# RHTO_04610 (DUF155 domain-containing protein) in Rhodotorula toruloides

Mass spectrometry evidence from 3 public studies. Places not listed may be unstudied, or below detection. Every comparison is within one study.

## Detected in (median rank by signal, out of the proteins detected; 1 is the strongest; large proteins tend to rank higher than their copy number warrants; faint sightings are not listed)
- cultured cells | no. 1300 of 2000 (1 study)

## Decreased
- Rhodotorula toruloides CBS 14 cells grown in batch bioreactor cultures under nitrogen limitation | xylose vs glucose as sole carbon source | 1.6-fold (n=3)
- Rhodotorula toruloides cells grown on xylose in batch bioreactors | 120 h stationary phase vs 48 h exponential phase | 1.9-fold (n=3)
- Rhodotorula toruloides cells grown on xylose in batch bioreactors | 168 h late stationary phase vs 48 h exponential phase | 1.7-fold (n=3)